## RSP2 (Flagellar radial spoke protein 2), Chlamydomonas reinhardtii

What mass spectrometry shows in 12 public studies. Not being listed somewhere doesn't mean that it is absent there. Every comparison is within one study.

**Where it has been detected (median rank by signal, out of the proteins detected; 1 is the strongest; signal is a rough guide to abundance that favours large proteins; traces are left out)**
cultured cells  rank 1700 of 3400 (9 studies, middle half 1400 to 1900)

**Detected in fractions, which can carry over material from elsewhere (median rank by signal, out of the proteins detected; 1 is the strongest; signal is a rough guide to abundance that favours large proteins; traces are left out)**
cilia  rank 42 of 1000 (2 studies, 30 to 55)
cultured cells, cilia  rank 51 of 820 (1 study)